# CYP51A1 Cytochrome P450 family 51 subfamily A member 1, Canis lupus

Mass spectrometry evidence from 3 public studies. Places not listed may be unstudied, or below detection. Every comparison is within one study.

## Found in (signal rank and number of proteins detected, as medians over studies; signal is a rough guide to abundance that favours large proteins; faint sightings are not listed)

- MDCK cells (Canis lupus familiaris with Influenza A virus) — no. 500 of 1300 (1 study)
- SI-6 cells (Canis lupus familiaris with Influenza A virus) — no. 560 of 1300 (1 study)
- endothelial colony-forming cells — no. 3500 of 7200 (1 study)

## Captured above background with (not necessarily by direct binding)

- Pals1-APEX2-EGFP with H2O2 (0 min) vs no-peroxide control [streptavidin pull-downs of APEX2 proximity-labelled proteins from MDCK-II cells]: 6.5× (n=3)